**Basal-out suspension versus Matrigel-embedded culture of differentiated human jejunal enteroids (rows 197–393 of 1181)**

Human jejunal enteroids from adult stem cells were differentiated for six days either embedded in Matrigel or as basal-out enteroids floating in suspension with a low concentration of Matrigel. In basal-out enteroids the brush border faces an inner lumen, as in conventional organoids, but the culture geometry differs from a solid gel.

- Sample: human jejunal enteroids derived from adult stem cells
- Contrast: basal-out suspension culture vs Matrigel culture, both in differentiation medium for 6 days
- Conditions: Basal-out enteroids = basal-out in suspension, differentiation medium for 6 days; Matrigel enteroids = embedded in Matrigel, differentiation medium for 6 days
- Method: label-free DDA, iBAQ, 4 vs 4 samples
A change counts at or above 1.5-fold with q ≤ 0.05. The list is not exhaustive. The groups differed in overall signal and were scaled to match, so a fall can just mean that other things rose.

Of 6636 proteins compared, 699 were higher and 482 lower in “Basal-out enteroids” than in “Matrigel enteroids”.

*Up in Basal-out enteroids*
symbol	accession	description	fold change	q
FMO5	P49326	Flavin-containing monooxygenase 5	14x	0.004
GBP1	P32455	Guanylate-binding protein 1	14x	0.002
XPNPEP2	O43895	Xaa-Pro aminopeptidase 2	14x	0.009
GPA33	Q99795	Cell surface A33 antigen	14x	0.0007
XDH	P47989	Xanthine dehydrogenase/oxidase	14x	0.005
HSD11B2	P80365	11-beta-hydroxysteroid dehydrogenase type 2	14x	0.001
MTMR11	A4FU01	Myotubularin-related protein 11	14x	0.02
ANXA13	P27216	Annexin A13	14x	0.005
Tubb3	Q9ERD7	Tubulin beta-3 chain	13x	0.002
SULT2A1	Q06520	Sulfotransferase 2A1	13x	0.005
B3GALT5	Q9Y2C3	Beta-1,3-galactosyltransferase 5	13x	0.001
KRT20	P35900	Keratin, type I cytoskeletal 20	13x	0.008
AOC1	P19801	Diamine oxidase [copper-containing]	13x	0.002
CYP27A1	Q02318	Sterol 26-hydroxylase, mitochondrial	12x	0.002
GCNT1	Q02742	Beta-1,3-galactosyl-O-glycosyl-glycoprotein beta-1,6-N-acetylglucosaminyltransferase	12x	0.009
PTPRH	Q9HD43	Receptor-type tyrosine-protein phosphatase H	12x	0.01
ARRDC1	Q8N5I2	Arrestin domain-containing protein 1	12x	0.02
CYP1A1	P04798	Cytochrome P450 1A1	12x	0.01
ENTPD5	O75356	Nucleoside diphosphate phosphatase ENTPD5	11x	0.005
B4GALT4	O60513	Beta-1,4-galactosyltransferase 4	11x	0.004
ADA	P00813	Adenosine deaminase	11x	0.008
Rab30	Q923S9	Ras-related protein Rab-30	11x	0.005
TRIM14	Q14142	Tripartite motif-containing protein 14	11x	0.002
DDC	P20711	Aromatic-L-amino-acid decarboxylase	10x	0.004
FAM13A	O94988	Protein FAM13A	10x	0.008
MYO15B	Q96JP2	Unconventional myosin-XVB	10x	0.004
TAF1L	Q8IZX4	Transcription initiation factor TFIID subunit 1-like	10x	0.01
APOA1	P02647	Apolipoprotein A-I	10x	0.03
HSPB1	P04792	Heat shock protein beta-1	10x	0.0007
PLPP1	O14494	Phospholipid phosphatase 1	9.7x	0.01
UGT1A1	P22309	UDP-glucuronosyltransferase 1A1	9.7x	0.01
ELAPOR1	Q6UXG2	Endosome/lysosome-associated apoptosis and autophagy regulator 1	9.6x	0.02
MAOA	P21397	Amine oxidase [flavin-containing] A	9.6x	0.02
MYO1A	Q9UBC5	Unconventional myosin-Ia	9.2x	0.001
CEACAM6	P40199	Cell adhesion molecule CEACAM6	9.2x	0.004
PDZK1/PDZK1P1	Q5T2W1	Na(+)/H(+) exchange regulatory cofactor NHE-RF3	9x	0.003
ACOX2	Q99424	Peroxisomal acyl-coenzyme A oxidase 2	8.7x	0.001
CDHR5	Q9HBB8	Cadherin-related family member 5	8.7x	0.005
SLC19A1	P41440	Reduced folate transporter	8.6x	0.03
ISG15	P05161	Ubiquitin-like protein ISG15	8.5x	0.02
CYP4F2	P78329	Cytochrome P450 4F2	8.4x	0.01
LPIN3	Q9BQK8	Phosphatidate phosphatase LPIN3	8.4x	0.04
GPAT3	Q53EU6	Glycerol-3-phosphate acyltransferase 3	8.3x	0.02
CALML4	Q96GE6	Calmodulin-like protein 4	8.3x	0.009
SCIN	Q9Y6U3	Scinderin	8.2x	0.02
CLDN15	P56746	Claudin-15	8x	0.002
AZGP1	P25311	Zinc-alpha-2-glycoprotein	8x	0.01
APOC3	P02656	Apolipoprotein C-III	7.8x	0.01
CCDC120	Q96HB5	Coiled-coil domain-containing protein 120	7.8x	0.03
FAM83E	Q2M2I3	Protein FAM83E	7.7x	0.005
RBKS	Q9H477	Ribokinase	7.5x	0.003
ANO9	A1A5B4	Anoctamin-9	7.5x	0.003
TAPBPL	Q9BX59	Tapasin-related protein	7.5x	0.001
UGT1A10	Q9HAW8	UDP-glucuronosyltransferase 1A10	7.4x	0.003
HEPH	Q9BQS7	Hephaestin	7.3x	0.005
ABHD3	Q8WU67	Phospholipase ABHD3	7.2x	0.003
YES1	P07947	Tyrosine-protein kinase Yes	7.2x	0.02
EPHX2	P34913	Bifunctional epoxide hydrolase 2	7.1x	0.002
HAAO	P46952	3-hydroxyanthranilate 3,4-dioxygenase	7x	0.01
SDR16C5	Q8N3Y7	Epidermal retinol dehydrogenase 2	7x	0.01
FUT6	P51993	4-galactosyl-N-acetylglucosaminide 3-alpha-L-fucosyltransferase FUT6	6.9x	0.01
OASL	Q15646	2'-5'-oligoadenylate synthase-like protein	6.8x	0.04
ATRN	O75882	Attractin	6.8x	0.007
GK/GK3	P32189	Glycerol kinase	6.8x	0.01
LGALS9	O00182	Galectin-9	6.8x	0.005
PADI2	Q9Y2J8	Protein-arginine deiminase type-2	6.8x	0.01
ACY3	Q96HD9	N-acyl-aromatic-L-amino acid amidohydrolase (carboxylate-forming)	6.7x	0.002
SERPINA1	P01009	Alpha-1-antitrypsin	6.5x	0.02
MGAM	O43451	Maltase-glucoamylase	6.5x	0.004
MT-CO1	P00395	Cytochrome c oxidase subunit 1	6.4x	0.006
ANKS4B	Q8N8V4	Ankyrin repeat and SAM domain-containing protein 4B	6.4x	0.009
LRRC8D	Q7L1W4	Volume-regulated anion channel subunit LRRC8D	6.4x	0.05
AGMAT	Q9BSE5	Guanidino acid hydrolase, mitochondrial	6.3x	0.003
GBP2	P32456	Guanylate-binding protein 2	6.1x	0.01
SULT1A1	P50225	Sulfotransferase 1A1	6.1x	0.02
BCL2L15	Q5TBC7	Bcl-2-like protein 15	6.1x	0.007
MYO7B	Q6PIF6	Unconventional myosin-VIIb	6.1x	0.004
TSPAN1	O60635	Tetraspanin-1	6x	0.001
ALDH1L1	O75891	Cytosolic 10-formyltetrahydrofolate dehydrogenase	6x	0.003
IFIT3	O14879	Interferon-induced protein with tetratricopeptide repeats 3	5.9x	0.05
AKR1C3	P42330	Aldo-keto reductase family 1 member C3	5.8x	0.002
CD55	P08174	Complement decay-accelerating factor	5.8x	0.02
DGKQ	P52824	Diacylglycerol kinase theta	5.8x	0.02
RIOK3	O14730	Serine/threonine-protein kinase RIO3	5.8x	0.02
CES1	P23141	Liver carboxylesterase 1	5.7x	0.003
ANO10	Q9NW15	Anoctamin-10	5.7x	0.03
MGAT3	Q09327	Beta-1,4-mannosyl-glycoprotein 4-beta-N-acetylglucosaminyltransferase	5.6x	0.007
GSDMB	Q8TAX9	Gasdermin-B	5.5x	0.003
PPP1R3G	B7ZBB8	Protein phosphatase 1 regulatory subunit 3G	5.4x	0.005
S100G	P29377	Protein S100-G	5.4x	0.05
ACY1	Q03154	Aminoacylase-1	5.3x	0.003
CES2	O00748	Cocaine esterase	5.3x	0.003
TNFAIP2	Q03169	Tumor necrosis factor alpha-induced protein 2	5.2x	0.01
Akr1d1	Q8VCX1	Aldo-keto reductase family 1 member D1	5.2x	0.003
RASA2	Q15283	Ras GTPase-activating protein 2	5.2x	0.05
SGSH	P51688	N-sulphoglucosamine sulphohydrolase	5.1x	0.01
PTPRF	P10586	Receptor-type tyrosine-protein phosphatase F	5.1x	0.005
CASP10	Q92851	Caspase-10	5.1x	0.009

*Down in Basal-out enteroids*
gene name	accession	protein	fold change	q
STUB1	Q9UNE7	E3 ubiquitin-protein ligase CHIP	4.3x	0.02
DVL2	O14641	Segment polarity protein dishevelled homolog DVL-2	4.3x	0.006
Fntb	Q8K2I1	Protein farnesyltransferase subunit beta	4.2x	0.02
NT5DC3	Q86UY8	5'-nucleotidase domain-containing protein 3	4.2x	0.03
RELL1	Q8IUW5	RELT-like protein 1	4.2x	0.01
MYH11	P35749	Myosin-11	4.2x	0.005
ABI2	Q9NYB9	Abl interactor 2	4.1x	0.03
DOCK9	Q9BZ29	Dedicator of cytokinesis protein 9	4.1x	0.01
NSMCE3	Q96MG7	Non-structural maintenance of chromosomes element 3 homolog	4x	0.01
DPY19L1	Q2PZI1	Protein C-mannosyl-transferase DPY19L1	4x	0.02
NXN	Q6DKJ4	Nucleoredoxin	3.9x	0.005
STXBP1	P61764	Syntaxin-binding protein 1	3.9x	0.01
TTL	Q8NG68	Tubulin--tyrosine ligase	3.9x	0.02
SPNS2	Q8IVW8	Sphingosine-1-phosphate transporter SPNS2	3.9x	0.03
ENO2	P09104	Gamma-enolase	3.9x	0.02
NUP210	Q8TEM1	Nuclear pore membrane glycoprotein 210	3.9x	0.003
REXO2	Q9Y3B8	Oligoribonuclease, mitochondrial	3.8x	0.006
HIF1AN	Q9NWT6	Hypoxia-inducible factor 1-alpha inhibitor	3.8x	0.008
PYGL	P06737	Glycogen phosphorylase, liver form	3.8x	0.005
PIH1D1	Q9NWS0	PIH1 domain-containing protein 1	3.7x	0.02
SPTBN2	O15020	Spectrin beta chain, non-erythrocytic 2	3.7x	0.03
DPYSL2	Q16555	Dihydropyrimidinase-related protein 2	3.7x	0.0007
NT5DC2	Q9H857	5'-nucleotidase domain-containing protein 2	3.7x	0.03
BSCL2	Q96G97	Seipin	3.7x	0.02
GMPR	P36959	GMP reductase 1	3.7x	0.01
P4HTM	Q9NXG6	Transmembrane prolyl 4-hydroxylase	3.6x	0.005
RAB12	Q6IQ22	Ras-related protein Rab-12	3.6x	0.04
CYP2U1	Q7Z449	Cytochrome P450 2U1	3.6x	0.01
ARL2BP	Q9Y2Y0	ADP-ribosylation factor-like protein 2-binding protein	3.6x	0.01
SMC5	Q8IY18	Structural maintenance of chromosomes protein 5	3.5x	0.02
RPRD1A	Q96P16	Regulation of nuclear pre-mRNA domain-containing protein 1A	3.5x	0.02
CXorf38	Q8TB03	Uncharacterized protein CXorf38	3.5x	0.05
FKBP9	O95302	Peptidyl-prolyl cis-trans isomerase FKBP9	3.5x	0.009
SMYD3	Q9H7B4	Histone-lysine N-methyltransferase SMYD3	3.5x	0.01
STMN1	P16949	Stathmin	3.5x	0.05
CD276	Q5ZPR3	CD276 antigen	3.5x	0.04
ANAPC5	Q9UJX4	Anaphase-promoting complex subunit 5	3.4x	0.03
FSCN1	Q16658	Fascin	3.4x	0.002
SLC7A5	Q01650	Large neutral amino acids transporter small subunit 1	3.4x	0.003
SLFN11	Q7Z7L1	Schlafen family member 11	3.4x	0.03
STK4	Q13043	Serine/threonine-protein kinase 4	3.4x	0.01
LIG1	P18858	DNA ligase 1	3.4x	0.02
TSEN34	Q9BSV6	tRNA-splicing endonuclease subunit Sen34	3.4x	0.01
OGFOD3	Q6PK18	2-oxoglutarate and iron-dependent oxygenase domain-containing protein 3	3.3x	0.009
TXNIP	Q9H3M7	Thioredoxin-interacting protein	3.3x	0.006
Bcl2l1	Q64373	Bcl-2-like protein 1	3.3x	0.005
NUSAP1	Q9BXS6	Nucleolar and spindle-associated protein 1	3.3x	0.04
TOP2A	P11388	DNA topoisomerase 2-alpha	3.3x	0.008
LRPAP1	P30533	Alpha-2-macroglobulin receptor-associated protein	3.3x	0.04
FTO	Q9C0B1	Alpha-ketoglutarate-dependent dioxygenase FTO	3.2x	0.01
SNX19	Q92543	Sorting nexin-19	3.2x	0.05
DUT	P33316	Deoxyuridine 5'-triphosphate nucleotidohydrolase, mitochondrial	3.2x	0.006
BRD4	O60885	Bromodomain-containing protein 4	3.2x	0.01
RPA3	P35244	Replication protein A 14 kDa subunit	3.2x	0.02
ENDOD1	O94919	Endonuclease domain-containing 1 protein	3.2x	0.04
LPCAT1	Q8NF37	Lysophosphatidylcholine acyltransferase 1	3.1x	0.002
Eed	Q921E6	Polycomb protein EED	3.1x	0.01
ORC5	O43913	Origin recognition complex subunit 5	3.1x	0.04
SPC24	Q8NBT2	Kinetochore protein Spc24	3.1x	0.02
CLIC3	O95833	Chloride intracellular channel protein 3	3.1x	0.04
THADA	Q6YHU6	tRNA (32-2'-O)-methyltransferase regulator THADA	3.1x	0.04
ASMTL	O95671	Probable bifunctional dTTP/UTP pyrophosphatase/methyltransferase protein	3.1x	0.01
RFC3	P40938	Replication factor C subunit 3	3.1x	0.005
MINPP1	Q9UNW1	Multiple inositol polyphosphate phosphatase 1	3.1x	0.04
RAB3B	P20337	Ras-related protein Rab-3B	3.1x	0.03
SREBF2	Q12772	Sterol regulatory element-binding protein 2	3.1x	0.04
RCCD1	A6NED2	RCC1 domain-containing protein 1	3x	0.03
GSTM2	P28161	Glutathione S-transferase Mu 2	3x	0.01
SCD5	Q86SK9	Stearoyl-CoA desaturase 5	3x	0.04
TBCD	Q9BTW9	Tubulin-specific chaperone D	2.9x	0.002
NCAPD2	Q15021	Condensin complex subunit 1	2.9x	0.02
IRS1	P35568	Insulin receptor substrate 1	2.9x	0.02
TMED8	Q6PL24	Protein TMED8	2.9x	0.01
GEMIN2	O14893	Gem-associated protein 2	2.9x	0.04
CALB2	P22676	Calretinin	2.9x	0.005
TACC1	O75410	Transforming acidic coiled-coil-containing protein 1	2.9x	0.02
RFC5	P40937	Replication factor C subunit 5	2.9x	0.02
ANXA9	O76027	Annexin A9	2.8x	0.03
TUBB6	Q9BUF5	Tubulin beta-6 chain	2.8x	0.002
ANP32B	Q92688	Acidic leucine-rich nuclear phosphoprotein 32 family member B	2.8x	0.04
PPFIBP2	Q8ND30	Liprin-beta-2	2.8x	0.02
DNTTIP1	Q9H147	Deoxynucleotidyltransferase terminal-interacting protein 1	2.8x	0.03
DIMT1	Q9UNQ2	Dimethyladenosine transferase	2.8x	0.01
CFL2	Q9Y281	Cofilin-2	2.8x	0.05
SLC1A4	P43007	Neutral amino acid transporter A	2.8x	0.03
PPL	O60437	Periplakin	2.8x	0.01
MADD	Q8WXG6	MAP kinase-activating death domain protein	2.8x	0.03
SNTB1	Q13884	Beta-1-syntrophin	2.8x	0.005
SH3KBP1	Q96B97	SH3 domain-containing kinase-binding protein 1	2.8x	0.02
AHR	P35869	Aryl hydrocarbon receptor	2.8x	0.03
SMC2	O95347	Structural maintenance of chromosomes protein 2	2.7x	0.01
ANAPC2	Q9UJX6	Anaphase-promoting complex subunit 2	2.7x	0.02
PEX5	P50542	Peroxisomal targeting signal 1 receptor	2.7x	0.02
CORO1A	P31146	Coronin-1A	2.7x	0.02
UBQLN2	Q9UHD9	Ubiquilin-2	2.7x	0.01
GNB1L	Q9BYB4	Guanine nucleotide-binding protein subunit beta-like protein 1	2.7x	0.008
HEATR6	Q6AI08	HEAT repeat-containing protein 6	2.7x	0.03
BCAT2	O15382	Branched-chain-amino-acid aminotransferase, mitochondrial	2.7x	0.04
GNE	Q9Y223	Bifunctional UDP-N-acetylglucosamine 2-epimerase/N-acetylmannosamine kinase	2.7x	0.009